ubl-5 (Ubiquitin-like protein 5) in Caenorhabditis elegans

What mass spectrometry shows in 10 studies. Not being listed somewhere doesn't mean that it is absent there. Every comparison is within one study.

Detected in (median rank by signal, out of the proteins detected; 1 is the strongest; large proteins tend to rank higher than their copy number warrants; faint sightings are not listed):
- whole body — no. 920 of 5200 (5 studies, 790 to 2900)
- L4 larva — no. 1000 of 6000 (1 study)
- whole organism — no. 1800 of 4500 (2 studies, 1500 to 2200)
- whole animal — no. 2200 of 5500 (2 studies, 1900 to 2500)
- young adult — no. 2200 of 4900 (1 study)

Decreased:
- whole adult C. elegans worms; daf-2(e1370) vs wild type, both at day 15 of adulthood: 3-fold (n=4)